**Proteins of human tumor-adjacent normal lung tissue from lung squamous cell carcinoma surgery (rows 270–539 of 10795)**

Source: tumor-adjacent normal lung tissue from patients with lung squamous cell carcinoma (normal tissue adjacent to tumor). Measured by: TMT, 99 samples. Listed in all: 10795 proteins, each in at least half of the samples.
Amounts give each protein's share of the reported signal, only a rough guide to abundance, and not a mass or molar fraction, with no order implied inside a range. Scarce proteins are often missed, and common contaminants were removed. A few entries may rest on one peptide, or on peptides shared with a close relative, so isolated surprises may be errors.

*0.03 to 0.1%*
  3-ketoacyl-CoA thiolase, mitochondrial (ACAA2) [P42765]
  Acetyl-CoA acetyltransferase, mitochondrial (ACAT1) [P24752]
  ATP-citrate synthase (ACLY) [P53396]
  Aconitate hydratase, mitochondrial (ACO2) [Q99798]
  Actin, cytoplasmic 2 (ACTG1) [P63261]
  Actin-related protein 2 (ACTR2) [P61160]
  Alcohol dehydrogenase 1C (ADH1C) [P00326]
  Agrin (AGRN) [O00468]
  Adenosylhomocysteinase (AHCY) [P23526]
  Aldo-keto reductase family 1 member A1 (AKR1A1) [P14550]
  4-trimethylaminobutyraldehyde dehydrogenase (ALDH9A1) [P49189]
  Ankyrin-1 (ANK1) [P16157]
  Acidic leucine-rich nuclear phosphoprotein 32 family member A (ANP32A) [P39687]
  Annexin A11 (ANXA11) [P50995]
  Annexin A7 (ANXA7) [P20073]
  Amine oxidase [copper-containing] 3 (AOC3) [Q16853]
  AP-2 complex subunit mu (AP2M1) [Q96CW1]
  DNA repair nuclease/redox regulator APEX1 (APEX1) [P27695]
  Apolipoprotein B-100 (APOB) [P04114]
  Apolipoprotein C-III (APOC3) [P02656]
  Apolipoprotein D (APOD) [P05090]
  Adenine phosphoribosyltransferase (APRT) [P07741]
  Rho GTPase-activating protein 1 (ARHGAP1) [Q07960]
  Actin-related protein 2/3 complex subunit 1B (ARPC1B) [O15143]
  Actin-related protein 2/3 complex subunit 3 (ARPC3) [O15145]
  Asporin (ASPN) [Q9BXN1]
  Sodium/potassium-transporting ATPase subunit alpha-1 (ATP1A1) [P05023]
  ATP synthase F(1) complex subunit gamma, mitochondrial (ATP5F1C) [P36542]
  ATPase inhibitor, mitochondrial (ATP5IF1) [Q9UII2]
  Zinc-alpha-2-glycoprotein (AZGP1) [P25311]
  Barrier-to-autointegration factor (BANF1) [O75531]
  Basal cell adhesion molecule (BCAM) [P50895]
  B-cell receptor-associated protein 31 (BCAP31) [P51572]
  Bisphosphoglycerate mutase (BPGM) [P07738]
  Complement component C9 (C9) [P02748]
  Carbonic anhydrase 3 (CA3) [P07451]
  Calumenin (CALU) [O43852]
  Calnexin (CANX) [P27824]
  Calpain-1 catalytic subunit (CAPN1) [P07384]
  F-actin-capping protein subunit alpha-1 (CAPZA1) [P52907]
  F-actin-capping protein subunit alpha-2 (CAPZA2) [P47755]
  Caveolae-associated protein 3 (CAVIN3) [Q969G5]
  Coiled-coil domain-containing protein 12 (CCDC12) [Q8WUD4]
  T-complex protein 1 subunit beta (CCT2) [P78371]
  T-complex protein 1 subunit gamma (CCT3) [P49368]
  T-complex protein 1 subunit delta (CCT4) [P50991]
  T-complex protein 1 subunit epsilon (CCT5) [P48643]
  T-complex protein 1 subunit zeta (CCT6A) [P40227]
  T-complex protein 1 subunit theta (CCT8) [P50990]
  CD44 antigen (CD44) [P16070]
  CD9 antigen (CD9) [P21926]
  Hsp90 co-chaperone Cdc37 (CDC37) [Q16543]
  Cell division control protein 42 homolog (CDC42) [P60953]
  Serine/threonine-protein kinase MRCK gamma (CDC42BPG) [Q6DT37]
  Creatine kinase B-type (CKB) [P12277]
  Clathrin light chain A (CLTA) [P09496]
  Clathrin light chain B (CLTB) [P09497]
  CCHC-type zinc finger nucleic acid binding protein (CNBP) [P62633]
  Calponin-2 (CNN2) [Q99439]
  Calponin-3 (CNN3) [Q15417]
  Collagen alpha-1(XVIII) chain (COL18A1) [P39060]
  Collagen alpha-1(VI) chain (COL6A1) [P12109]
  Collagen alpha-2(VI) chain (COL6A2) [P12110]
  Coronin-1B (CORO1B) [Q9BR76]
  Cytochrome c oxidase subunit 6B1 (COX6B1) [P14854]
  Quinone oxidoreductase (CRYZ) [Q08257]
  Citrate synthase, mitochondrial (CS) [O75390]
  Dipeptidyl peptidase 1 (CTSC) [P53634]
  Cathepsin Z (CTSZ) [Q9UBR2]
  Src substrate cortactin (CTTN) [Q14247]
  NADH-cytochrome b5 reductase 3 (CYB5R3) [P00387]
  Drebrin-like protein (DBNL) [Q9UJU6]
  Putative hydrolase DDAH2 (DDAH2) [O95865]
  Spliceosome RNA helicase DDX39B (DDX39B) [Q13838]
  ATP-dependent RNA helicase A (DHX9) [Q08211]
  Cytoplasmic dynein 1 heavy chain 1 (DYNC1H1) [Q14204]
  Dynein light chain 1, cytoplasmic (DYNLL1) [P63167]
  Elongation factor 1-delta (EEF1D) [P29692]
  Elongation factor 1-gamma (EEF1G) [P26641]
  EGF-containing fibulin-like extracellular matrix protein 1 (EFEMP1) [Q12805]
  EH domain-containing protein 1 (EHD1) [Q9H4M9]
  Eukaryotic translation initiation factor 3 subunit A (EIF3A) [Q14152]
  Eukaryotic initiation factor 4A-I (EIF4A1) [P60842]
  Elongin-B (ELOB) [Q15370]
  Epoxide hydrolase 1 (EPHX1) [P07099]
  Electron transfer flavoprotein subunit alpha, mitochondrial (ETFA) [P13804]
  Fatty acid synthase (FASN) [P49327]
  Fibulin-2 (FBLN2) [P98095]
  Fermitin family homolog 2 (FERMT2) [Q96AC1]
  Filamin-B (FLNB) [O75369]
  Glucose-6-phosphate 1-dehydrogenase (G6PD) [P11413]
  Glyoxalase domain-containing protein 4 (GLOD4) [Q9HC38]
  Guanine nucleotide-binding protein G(I)/G(S)/G(T) subunit beta-1 (GNB1) [P62873]
  Progranulin (GRN) [P28799]
  Glutathione reductase, mitochondrial (GSR) [P00390]
  Histone H1.2 (H1-2) [P16403]
  Histone H2A type 2-B (H2AC21) [Q8IUE6]
  Trifunctional enzyme subunit alpha, mitochondrial (HADHA) [P40939]
  Trifunctional enzyme subunit beta, mitochondrial (HADHB) [P55084]
  Hepatoma-derived growth factor (HDGF) [P51858]
  Adenosine 5'-monophosphoramidase HINT1 (HINT1) [P49773]
  HLA class II histocompatibility antigen, DR alpha chain (HLA-DRA) [P01903]
  Non-histone chromosomal protein HMG-14 (HMGN1) [P05114]
  Heterogeneous nuclear ribonucleoprotein A0 (HNRNPA0) [Q13151]
  Heterogeneous nuclear ribonucleoproteins C1/C2 (HNRNPC) [P07910]
  Heterogeneous nuclear ribonucleoprotein F (HNRNPF) [P52597]
  Heterogeneous nuclear ribonucleoprotein H (HNRNPH1) [P31943]
  Heterogeneous nuclear ribonucleoprotein H3 (HNRNPH3) [P31942]
  Heterogeneous nuclear ribonucleoprotein L (HNRNPL) [P14866]
  Peroxisomal multifunctional enzyme type 2 (HSD17B4) [P51659]
  Stress-70 protein, mitochondrial (HSPA9) [P38646]
  Intercellular adhesion molecule 1 (ICAM1) [P05362]
  Immunoglobulin kappa variable 3-20 (IGKV3-20) [P01619]
  Immunoglobulin lambda-like polypeptide 5 (IGLL5) [B9A064]
  Immunoglobulin lambda variable 3-19 (IGLV3-19) [P01714]
  Interleukin enhancer-binding factor 3 (ILF3) [Q12906]
  BTB/POZ domain-containing protein KCTD12 (KCTD12) [Q96CX2]
  KH domain-containing, RNA-binding, signal transduction-associated protein 1 (KHDRBS1) [Q07666]
  Importin subunit beta-1 (KPNB1) [Q14974]
  Laminin subunit gamma-1 (LAMC1) [P11047]
  Lysosome-associated membrane glycoprotein 1 (LAMP1) [P11279]
  LIM and cysteine-rich domains protein 1 (LMCD1) [Q9NZU5]
  LIM domain only protein 7 (LMO7) [Q8WWI1]
  Lipoma-preferred partner (LPP) [Q93052]
  Leucine-rich alpha-2-glycoprotein (LRG1) [P02750]
  Lymphocyte-specific protein 1 (LSP1) [P33241]
  Latent-transforming growth factor beta-binding protein 2 (LTBP2) [Q14767]
  Core histone macro-H2A.1 (MACROH2A1) [O75367]
  Alpha-mannosidase 2C1 (MAN2C1) [Q9NTJ4]
  Microtubule-associated protein 4 (MAP4) [P27816]
  Myristoylated alanine-rich C-kinase substrate (MARCKS) [P29966]
  Uncharacterized protein MISP3 (MISP3) [Q96FF7]
  Myotrophin (MTPN) [P58546]
  Myeloid-derived growth factor (MYDGF) [Q969H8]
  Myosin-14 (MYH14) [Q7Z406]
  Myosin light chain kinase, smooth muscle (MYLK) [Q15746]
  Marginal zone B- and B1-cell-specific protein (MZB1) [Q8WU39]
  Protein NDRG1 (NDRG1) [Q92597]
  Nidogen-1 (NID1) [P14543]
  Nuclear ubiquitous casein and cyclin-dependent kinase substrate 1 (NUCKS1) [Q9H1E3]
  Olfactomedin-like protein 1 (OLFML1) [Q6UWY5]
  Proliferation-associated protein 2G4 (PA2G4) [Q9UQ80]
  Alpha-parvin (PARVA) [Q9NVD7]
  Poly(rC)-binding protein 1 (PCBP1) [Q15365]
  Poly(rC)-binding protein 2 (PCBP2) [Q15366]
  Protein-L-isoaspartate(D-aspartate) O-methyltransferase (PCMT1) [P22061]
  Programmed cell death 6-interacting protein (PDCD6IP) [Q8WUM4]
  Protein disulfide-isomerase A4 (PDIA4) [P13667]
  PDZ and LIM domain protein 7 (PDLIM7) [Q9NR12]
  Pyridoxal kinase (PDXK) [O00764]
  ATP-dependent 6-phosphofructokinase, liver type (PFKL) [P17858]
  Phosphoglycerate mutase 1 (PGAM1) [P18669]
  Phosphoglucomutase-1 (PGM1) [P36871]
  Prohibitin 1 (PHB1) [P35232]
  Polymeric immunoglobulin receptor (PIGR) [P01833]
  Perilipin-3 (PLIN3) [O60664]
  Purine nucleoside phosphorylase (PNP) [P00491]
  NADPH--cytochrome P450 reductase (POR) [P16435]
  Serine/threonine-protein phosphatase 2A 65 kDa regulatory subunit A alpha isoform (PPP2R1A) [P30153]
  Thioredoxin-dependent peroxide reductase, mitochondrial (PRDX3) [P30048]
  Bone marrow proteoglycan (PRG2) [P13727]
  Glucosidase 2 subunit beta (PRKCSH) [P14314]
  Proteasome subunit alpha type-1 (PSMA1) [P25786]
  Proteasome subunit alpha type-3 (PSMA3) [P25788]
  Proteasome subunit alpha type-4 (PSMA4) [P25789]
  Proteasome subunit alpha type-7 (PSMA7) [O14818]
  Proteasome subunit beta type-1 (PSMB1) [P20618]
  Proteasome subunit beta type-3 (PSMB3) [P49720]
  26S proteasome non-ATPase regulatory subunit 11 (PSMD11) [O00231]
  Proteasome activator complex subunit 2 (PSME2) [Q9UL46]
  Prostaglandin E synthase 3 (PTGES3) [Q15185]
  Parathymosin (PTMS) [P20962]
  Tyrosine-protein phosphatase non-receptor type 6 (PTPN6) [P29350]
  Transcriptional activator protein Pur-alpha (PURA) [Q00577]
  Glycogen phosphorylase, brain form (PYGB) [P11216]
  Small ribosomal subunit protein RACK1 (RACK1) [P63244]
  RNA-binding protein Raly (RALY) [Q9UKM9]
  RNA-binding protein 3 (RBM3) [P98179]
  RNA-binding motif protein, X chromosome (RBMX) [P38159]
  Radixin (RDX) [P35241]
  Transforming protein RhoA (RHOA) [P61586]
  Large ribosomal subunit protein uL11 (RPL12) [P30050]
  Large ribosomal subunit protein eL13 (RPL13) [P26373]
  Large ribosomal subunit protein uL13 (RPL13A) [P40429]
  Large ribosomal subunit protein eL18 (RPL18) [Q07020]
  Large ribosomal subunit protein eL21 (RPL21) [P46778]
  Large ribosomal subunit protein uL14 (RPL23) [P62829]
  Large ribosomal subunit protein uL23 (RPL23A) [P62750]
  Large ribosomal subunit protein eL30 (RPL30) [P62888]
  Large ribosomal subunit protein eL32 (RPL32) [P62910]
  Large ribosomal subunit protein eL33 (RPL35A) [P18077]
  Large ribosomal subunit protein eL43 (RPL37A) [P61513]
  Large ribosomal subunit protein uL4 (RPL4) [P36578]
  Large ribosomal subunit protein uL18 (RPL5) [P46777]
  Large ribosomal subunit protein eL6 (RPL6) [Q02878]
  Large ribosomal subunit protein uL30 (RPL7) [P18124]
  Large ribosomal subunit protein eL8 (RPL7A) [P62424]
  Large ribosomal subunit protein P2 (RPLP2) [P05387]
  Dolichyl-diphosphooligosaccharide--protein glycosyltransferase subunit 1 (RPN1) [P04843]
  Small ribosomal subunit protein uS17 (RPS11) [P62280]
  Small ribosomal subunit protein eS12 (RPS12) [P25398]
  Small ribosomal subunit protein uS15 (RPS13) [P62277]
  Small ribosomal subunit protein uS11 (RPS14) [P62263]
  Small ribosomal subunit protein uS13 (RPS18) [P62269]
  Small ribosomal subunit protein eS19 (RPS19) [P39019]
  Small ribosomal subunit protein uS5 (RPS2) [P15880]
  Small ribosomal subunit protein uS10 (RPS20) [P60866]
  Small ribosomal subunit protein eS21 (RPS21) [P63220]
  Small ribosomal subunit protein uS12 (RPS23) [P62266]
  Small ribosomal subunit protein eS28 (RPS28) [P62857]
  Small ribosomal subunit protein uS3 (RPS3) [P23396]
  Small ribosomal subunit protein eS4, X isoform (RPS4X) [P62701]
  Small ribosomal subunit protein uS7 (RPS5) [P46782]
  Small ribosomal subunit protein eS6 (RPS6) [P62753]
  Small ribosomal subunit protein eS7 (RPS7) [P62081]
  Small ribosomal subunit protein uS4 (RPS9) [P46781]
  Ribosome-binding protein 1 (RRBP1) [Q9P2E9]
  Ras suppressor protein 1 (RSU1) [Q15404]
  RNA-splicing ligase RtcB homolog (RTCB) [Q9Y3I0]
  Protein S100-A13 (S100A13) [Q99584]
  Deoxynucleoside triphosphate triphosphohydrolase SAMHD1 (SAMHD1) [Q9Y3Z3]
  Uteroglobin (SCGB1A1) [P11684]
  Sterol carrier protein 2 (SCP2) [P22307]
  Septin-2 (SEPTIN2) [Q15019]
  Septin-9 (SEPTIN9) [Q9UHD8]
  Serpin B6 (SERPINB6) [P35237]
  Pigment epithelium-derived factor (SERPINF1) [P36955]
  Serpin H1 (SERPINH1) [P50454]
  Protein SET (SET) [Q01105]
  14-3-3 protein sigma (SFN) [P31947]
  Splicing factor, proline- and glutamine-rich (SFPQ) [P23246]
  Pulmonary surfactant-associated protein B (SFTPB) [P07988]
  Solute carrier family 25 member 3 (SLC25A3) [Q00325]
  Alpha-synuclein (SNCA) [P37840]
  Staphylococcal nuclease domain-containing protein 1 (SND1) [Q7KZF4]
  Small nuclear ribonucleoprotein G (SNRPG) [P62308]
  Extracellular superoxide dismutase [Cu-Zn] (SOD3) [P08294]
  Spectrin alpha chain, erythrocytic 1 (SPTA1) [P02549]
  Sorcin (SRI) [P30626]
  Serine/arginine-rich splicing factor 2 (SRSF2) [Q01130]
  Serine/arginine-rich splicing factor 3 (SRSF3) [P84103]
  Serine/arginine-rich splicing factor 7 (SRSF7) [Q16629]
  Hsc70-interacting protein (ST13) [P50502]
  Stress-induced-phosphoprotein 1 (STIP1) [P31948]
  Stathmin (STMN1) [P16949]
  Stomatin (STOM) [P27105]
  Sushi domain-containing protein 2 (SUSD2) [Q9UGT4]
  Heterogeneous nuclear ribonucleoprotein Q (SYNCRIP) [O60506]
  Tubulin-specific chaperone A (TBCA) [O75347]
  T-complex protein 1 subunit alpha (TCP1) [P17987]
  Transforming growth factor-beta-induced protein ig-h3 (TGFBI) [Q15582]
  Thymosin beta-10 (TMSB10) [P63313]
  Tensin-1 (TNS1) [Q9HBL0]
  Tenascin-X (TNXB) [P22105]
  Transcription intermediary factor 1-beta (TRIM28) [Q13263]
  Transthyretin (TTR) [P02766]
  Elongation factor Tu, mitochondrial (TUFM) [P49411]
  Thioredoxin domain-containing protein 5 (TXNDC5) [Q8NBS9]
  Thymidine phosphorylase (TYMP) [P19971]
  UTP--glucose-1-phosphate uridylyltransferase (UGP2) [Q16851]
  Vesicle-associated membrane protein-associated protein A (VAPA) [Q9P0L0]
  Vasodilator-stimulated phosphoprotein (VASP) [P50552]
  Synaptic vesicle membrane protein VAT-1 homolog (VAT1) [Q99536]
  Vacuolar protein sorting-associated protein 29 (VPS29) [Q9UBQ0]
  Vacuolar protein sorting-associated protein 35 (VPS35) [Q96QK1]
  von Willebrand factor (VWF) [P04275]
  X-ray repair cross-complementing protein 5 (XRCC5) [P13010]
  X-ray repair cross-complementing protein 6 (XRCC6) [P12956]
  14-3-3 protein eta (YWHAH) [Q04917]
  14-3-3 protein theta (YWHAQ) [P27348]